# PF3D7_0711500 – Regulator of chromosome condensation, putative in Plasmodium falciparum [C0H4M6]

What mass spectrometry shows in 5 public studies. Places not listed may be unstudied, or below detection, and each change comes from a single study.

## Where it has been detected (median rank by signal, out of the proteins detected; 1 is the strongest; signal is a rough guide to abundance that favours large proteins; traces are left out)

asexual blood stage (Plasmodium falciparum with Homo sapiens)  rank 410 of 5900 (1 study)
gametocytes  rank 450 of 4300 (1 study)
cultured cells  rank 470 of 3800 (2 studies, 350 to 590)
cultured cells (Plasmodium falciparum with Homo sapiens)  rank 680 of 2500 (1 study)
stage V gametocytes  rank 730 of 2300 (1 study)